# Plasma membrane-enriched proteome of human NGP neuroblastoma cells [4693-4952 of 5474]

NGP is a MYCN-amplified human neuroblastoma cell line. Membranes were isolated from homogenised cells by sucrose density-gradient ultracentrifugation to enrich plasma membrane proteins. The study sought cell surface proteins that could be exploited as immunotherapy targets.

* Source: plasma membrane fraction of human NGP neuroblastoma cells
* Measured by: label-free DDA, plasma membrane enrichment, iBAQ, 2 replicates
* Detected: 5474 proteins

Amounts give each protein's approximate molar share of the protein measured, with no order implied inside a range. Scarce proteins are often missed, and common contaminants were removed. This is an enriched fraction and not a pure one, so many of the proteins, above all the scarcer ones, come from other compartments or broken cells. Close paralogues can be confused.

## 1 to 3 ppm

| gene | accession | usual location |
| --- | --- | --- |
| AAK1 | Q2M2I8 | cell membrane and membrane |
| ABL2 | P42684 | cytoplasm and cytoskeleton |
| ACBD6 | Q9BR61 | cytoplasm and nucleus |
| ADAM12 | O43184 | cell membrane and secreted |
| ADD3 | Q9UEY8 | cytoplasm and cytoskeleton |
| ADGRA2 | Q96PE1 | cell membrane and cell projection |
| ADGRB1 | O14514 | cell membrane and cell projection |
| ADGRL1 | O94910 | cell membrane and cell projection |
| ADRA2A | P08913 | cell membrane |
| AFTPH | Q6ULP2 | cytoplasm and perinuclear region |
| AGPAT3 | Q9NRZ7 | endoplasmic reticulum and nucleus |
| AKR1C3 | P42330 | cytoplasm |
| ANGEL1 | Q9UNK9 |  |
| ANKRD17 | O75179 | cytoplasm and nucleus |
| AP4B1 | Q9Y6B7 | Golgi |
| APBB1 | O00213 | cell membrane and cytoplasm |
| APPL1 | Q9UKG1 | early endosome membrane and nucleus |
| APPL2 | Q8NEU8 | early endosome membrane and nucleus |
| ARID1B | Q8NFD5 | nucleus |
| ARMC9 | Q7Z3E5 | cytoplasm and cytoskeleton |
| ASPHD1 | Q5U4P2 | membrane |
| ATG2B | Q96BY7 | preautophagosomal structure membrane and lipid droplet |
| ATP1A2 | P50993 | membrane and cell membrane |
| ATP9B | O43861 | Golgi |
| ATRN | O75882 | cell membrane and secreted |
| ATXN3 | P54252 | nucleus and lysosome |
| AURKB | Q96GD4 | nucleus and chromosome |
| B3GALNT2 | Q8NCR0 | Golgi and endoplasmic reticulum |
| BCL2 | P10415 | mitochondrion and nucleus |
| BICD1 | Q96G01 | Golgi |
| BLOC1S4 | Q9NUP1 | cytoplasm |
| CABLES2 | Q9BTV7 |  |
| CACNA1B | Q00975 | membrane |
| CACNB1 | Q02641 | cell membrane and sarcolemma |
| CAMSAP2 | Q08AD1 | cytoplasm and cytoskeleton |
| CAND2 | O75155 | nucleus |
| CARMIL1 | Q5VZK9 | cytoplasm and cytoskeleton |
| CCDC88C | Q9P219 | cytoplasm and cell junction |
| CEP78 | Q5JTW2 | cytoplasm and cytoskeleton |
| CGN | Q9P2M7 | cell junction and tight junction |
| CHAF1A | Q13111 | nucleus |
| CHM | P24386 | cytoplasm and cytosol |
| CHML | P26374 | cytoplasm and cytosol |
| CHST2 | Q9Y4C5 | Golgi |
| CHSY1 | Q86X52 | Golgi and secreted |
| CHTF18 | Q8WVB6 | nucleus |
| CIT | O14578 | cytoplasm |
| CLK4 | Q9HAZ1 | nucleus |
| CLSPN | Q9HAW4 | nucleus |
| CLSTN1 | O94985 | postsynaptic cell membrane and endoplasmic reticulum |
| CNOT6L | Q96LI5 | cytoplasm and nucleus |
| COMTD1 | Q86VU5 | membrane |
| CPNE4 | Q96A23 |  |
| CPT2 | P23786 | mitochondrion |
| CRACD | Q6ZU35 | cytoplasm and cytosol |
| CRTC3 | Q6UUV7 | nucleus and cytoplasm |
| CRYBG3 | Q68DQ2 |  |
| CTNND2 | Q9UQB3 | nucleus and cell junction |
| CYP2U1 | Q7Z449 | endoplasmic reticulum and microsome membrane |
| DCAF1 | Q9Y4B6 | cytoplasm and nucleus |
| DCBLD2 | Q96PD2 | membrane |
| DCLK2 | Q8N568 | cytoplasm and cytoskeleton |
| DDX3Y | O15523 | cytoplasm and nucleus |
| DGKH | Q86XP1 | cytoplasm and cell membrane |
| DHODH | Q02127 | mitochondrion |
| DHRS2 | Q13268 | mitochondrion and nucleus |
| DHX34 | Q14147 |  |
| DHX38 | Q92620 | nucleus |
| DIS3L2 | Q8IYB7 | cytoplasm and p-body |
| DLG4 | P78352 | cell membrane and postsynaptic density |
| DLGAP1 | O14490 | cell membrane and postsynaptic density |
| DOCK11 | Q5JSL3 |  |
| DOCK4 | Q8N1I0 | cell membrane and cell projection |
| DSG2 | Q14126 | cell membrane and cell junction |
| DTX3 | Q8N9I9 | cytoplasm |
| EFHD2 | Q96C19 | membrane raft |
| EHBP1 | Q8NDI1 | cytoplasm and membrane |
| ELMO2 | Q96JJ3 | cytoplasm and cytosol |
| ELOA | Q14241 | nucleus |
| ELOVL6 | Q9H5J4 | endoplasmic reticulum |
| FAM118B | Q9BPY3 | nucleus and cajal body |
| FIG4 | Q92562 | endosome membrane |
| FIRRM | Q9NSG2 | chromosome and centromere |
| GAK | O14976 | cytoplasm and perinuclear region |
| GHITM | Q9H3K2 | mitochondrion |
| GIGYF2 | Q6Y7W6 |  |
| GMIP | Q9P107 |  |
| GMPPA | Q96IJ6 | cytoplasm |
| GMPPB | Q9Y5P6 | cytoplasm |
| GRK6 | P43250 | membrane |
| GTF2H4 | Q92759 | nucleus |
| HEATR5B | Q9P2D3 | cytoplasm and perinuclear region |
| HECTD4 | Q9Y4D8 | membrane |
| HIBCH | Q6NVY1 | mitochondrion |
| HIF1AN | Q9NWT6 | nucleus and cytoplasm |
| HIRA | P54198 | nucleus and pml body |
| HK2 | P52789 | mitochondrion and cytoplasm |
| HLTF | Q14527 | cytoplasm and nucleus |
| HMGXB4 | Q9UGU5 | nucleus |
| HYCC1 | Q9BYI3 | cytoplasm and cytosol |
| HYCC2 | Q8IXS8 | cytoplasm and cytosol |
| IARS2 | Q9NSE4 | mitochondrion |
| IFT172 | Q9UG01 | cell projection and cilium |
| IFT46 | Q9NQC8 | cytoplasm and cytoskeleton |
| INTS6 | Q9UL03 | nucleus and chromosome |
| IPO13 | O94829 | cytoplasm and nucleus |
| IQCB1 | Q15051 | cytoplasm and cytoskeleton |
| ITSN1 | Q15811 | endomembrane system and synapse |
| KCND2 | Q9NZV8 | cell membrane and cell projection |
| KIF13B | Q9NQT8 | cytoplasm and cytoskeleton |
| KIF15 | Q9NS87 | cytoplasm and cytoskeleton |
| KYAT3 | Q6YP21 |  |
| LAMC1 | P11047 | secreted and extracellular space |
| LARP6 | Q9BRS8 | cytoplasm and nucleus |
| LCMT2 | O60294 |  |
| LIN7B | Q9HAP6 | cell membrane and basolateral cell membrane |
| LRCH4 | O75427 | cell membrane |
| LRFN1 | Q9P244 | membrane and synapse |
| LRP4 | O75096 | cell membrane |
| LRP6 | O75581 | cell membrane and endoplasmic reticulum |
| MAEA | Q7L5Y9 | cytoplasm and nucleus |
| MAP2K4 | P45985 | cytoplasm and nucleus |
| MCAT | Q8IVS2 | mitochondrion |
| MCF2L | O15068 | cytoplasm and cell membrane |
| MED16 | Q9Y2X0 | nucleus |
| MMP2 | P08253 | secreted and extracellular space |
| MON2 | Q7Z3U7 | early endosome membrane |
| MRGBP | Q9NV56 | nucleus |
| MRPS28 | Q9Y2Q9 | mitochondrion |
| MSH3 | P20585 |  |
| MTMR1 | Q13613 | cell membrane and cytoplasm |
| MYRFL | Q96LU7 | membrane |
| N4BP1 | O75113 | cytoplasm and cytosol |
| NAGLU | P54802 | lysosome |
| NCAN | O14594 | secreted |
| NDRG1 | Q92597 | cytoplasm and cytosol |
| NEFL | P07196 | cell projection and axon |
| NFKB1 | P19838 | cytoplasm and nucleus |
| NGLY1 | Q96IV0 | cytoplasm |
| NHSL2 | Q5HYW2 |  |
| NHSL3 | Q9P206 |  |
| NIPBL | Q6KC79 | nucleus and chromosome |
| NOL8 | Q76FK4 | nucleus and nucleolus |
| NT5C | Q8TCD5 | cytoplasm |
| NUP153 | P49790 | nucleus and nuclear pore complex |
| NUS1 | Q96E22 | endoplasmic reticulum |
| OGFR | Q9NZT2 | cytoplasm and nucleus |
| P3H3 | Q8IVL6 | endoplasmic reticulum |
| PASK | Q96RG2 | cytoplasm and nucleus |
| PCDHGC3 | Q9UN70 | cell membrane |
| PDE3A | Q14432 | membrane and cytoplasm |
| PEX1 | O43933 | cytoplasm and cytosol |
| PEX16 | Q9Y5Y5 | peroxisome |
| PHAX | Q9H814 | nucleus and nucleoplasm |
| PHC2 | Q8IXK0 | nucleus |
| PHIP | Q8WWQ0 | nucleus |
| PHLDB1 | Q86UU1 |  |
| PIGL | Q9Y2B2 | endoplasmic reticulum |
| PIK3C2A | O00443 | cell membrane and cytoplasmic vesicle |
| PIK3C2B | O00750 | microsome and cell membrane |
| PIK3R1 | P27986 |  |
| PITPNA | Q00169 | cytoplasm and nucleus |
| PITPNM2 | Q9BZ72 | endomembrane system |
| PKMYT1 | Q99640 | endoplasmic reticulum and Golgi |
| PLCB3 | Q01970 | cytoplasm and membrane |
| PLCD3 | Q8N3E9 | membrane and cytoplasm |
| PLS3 | P13797 | cytoplasm |
| PLXNA3 | P51805 | cell membrane |
| PNPLA6 | Q8IY17 | endoplasmic reticulum |
| POLG2 | Q9UHN1 | mitochondrion |
| POM121C | A8CG34 | nucleus and nuclear pore complex |
| PPP6R2 | O75170 | cytoplasm |
| PRC1 | O43663 | nucleus and cytoplasm |
| PRKCE | Q02156 | cytoplasm and cytoskeleton |
| PRKCQ | Q04759 | cytoplasm and cell membrane |
| PROM1 | O43490 | apical cell membrane and cell projection |
| PTPDC1 | A2A3K4 |  |
| RAB12 | Q6IQ22 | recycling endosome membrane and lysosome |
| RAB3B | P20337 | cell membrane and Golgi |
| RAB3IL1 | Q8TBN0 |  |
| RAB3IP | Q96QF0 | cytoplasm and nucleus |
| RALGAPA1 | Q6GYQ0 | cytoplasm and nucleus |
| RARS2 | Q5T160 | mitochondrion |
| RERE | Q9P2R6 | nucleus |
| RGPD3/RGPD4 | A6NKT7 |  |
| RGS12 | O14924 | nucleus and cytoplasm |
| RIMS3 | Q9UJD0 | synapse |
| RNF31 | Q96EP0 | cytoplasm |
| RPS6KA1 | Q15418 | nucleus and cytoplasm |
| RSBN1 | Q5VWQ0 | nucleus |
| RSBN1L | Q6PCB5 | nucleus |
| RUNDC3B | Q96NL0 |  |
| RXYLT1 | Q9Y2B1 | Golgi |
| SAC3D1 | A6NKF1 | cytoplasm and cytoskeleton |
| SCAPER | Q9BY12 | endoplasmic reticulum and nucleus |
| SERPINE2 | P07093 | secreted and extracellular space |
| SHD | Q96IW2 |  |
| SHPK | Q9UHJ6 | cytoplasm |
| SIPA1L2 | Q9P2F8 |  |
| SLC12A6 | Q9UHW9 | cell membrane and basolateral cell membrane |
| SLC22A17 | Q8WUG5 | cell membrane and vacuole |
| SLC29A2 | Q14542 | apical cell membrane and basolateral cell membrane |
| SLC38A10 | Q9HBR0 | membrane |
| SLC44A5 | Q8NCS7 | cell membrane |
| SLIT1 | O75093 | secreted |
| SMG1 | Q96Q15 | nucleus and cytoplasm |
| SMPD2 | O60906 | cell membrane |
| SNX13 | Q9Y5W8 | early endosome membrane |
| SPRY1 | O43609 | cytoplasm and membrane |
| SRBD1 | Q8N5C6 |  |
| SRCIN1 | Q9C0H9 | cytoplasm and cytoskeleton |
| STAMBPL1 | Q96FJ0 |  |
| STK3 | Q13188 | cytoplasm and nucleus |
| STRADB | Q9C0K7 | nucleus and cytoplasm |
| SUGP1 | Q8IWZ8 | nucleus |
| SUOX | P51687 | mitochondrion |
| SUPT6H | Q7KZ85 | nucleus |
| TACO1 | Q9BSH4 | mitochondrion |
| TAF1C | Q15572 | nucleus and nucleolus |
| TAF4 | O00268 | nucleus |
| TAPT1 | Q6NXT6 | cytoplasm and cytoskeleton |
| TBC1D25 | Q3MII6 | cytoplasm and cytoplasmic vesicle |
| TDP1 | Q9NUW8 | nucleus and cytoplasm |
| TEX2 | Q8IWB9 | endoplasmic reticulum and nucleus |
| THOC7 | Q6I9Y2 | cytoplasm and nucleus |
| TLN2 | Q9Y4G6 | cytoplasm and cell junction |
| TMEFF1 | Q8IYR6 | cell membrane |
| TMEM179 | Q6ZVK1 | membrane |
| TNIP1 | Q15025 | cytoplasm and nucleus |
| TNS1 | Q9HBL0 | cell surface and cell junction |
| TOR1B | O14657 | endoplasmic reticulum and nucleus |
| TRAF7 | Q6Q0C0 | cytoplasmic vesicle and cytoplasm |
| TRAPPC9 | Q96Q05 | Golgi and endoplasmic reticulum |
| TRIM25 | Q14258 | cytoplasm and stress granule |
| TRMT1 | Q9NXH9 | mitochondrion and nucleus |
| TRRAP | Q9Y4A5 | nucleus |
| TTK | P33981 |  |
| UBAP2 | Q5T6F2 | nucleus and chromosome |
| UBE4B | O95155 | cytoplasm and nucleus |
| UBR1 | Q8IWV7 | cytoplasm and cytosol |
| ULK3 | Q6PHR2 | cytoplasm |
| UPF2 | Q9HAU5 | cytoplasm and perinuclear region |
| URI1 | O94763 | nucleus and cytoplasm |
| UTRN | P46939 | postsynaptic cell membrane and cytoplasm |
| VPS8 | Q8N3P4 | early endosome |
| VWA3B | Q502W6 | cytoplasm |
| WDR19 | Q8NEZ3 | cell projection and cilium |
| WDR7 | Q9Y4E6 |  |
| WDTC1 | Q8N5D0 |  |
| WIZ | O95785 | nucleus |
| WTAP | Q15007 | nucleus and nucleoplasm |
| XKR5 | Q6UX68 | cell membrane |
| XPO6 | Q96QU8 | nucleus and cytoplasm |
| ZC3H18 | Q86VM9 | nucleus |
| ZC3HC1 | Q86WB0 | nucleus |
| ZDHHC16 | Q969W1 | endoplasmic reticulum |
| ZFYVE16 | Q7Z3T8 | cytoplasm and early endosome membrane |
| ZMYM3 | Q14202 | nucleus |
| ZNF316 | A6NFI3 | nucleus |
| ZPR1 | O75312 | nucleus and nucleolus |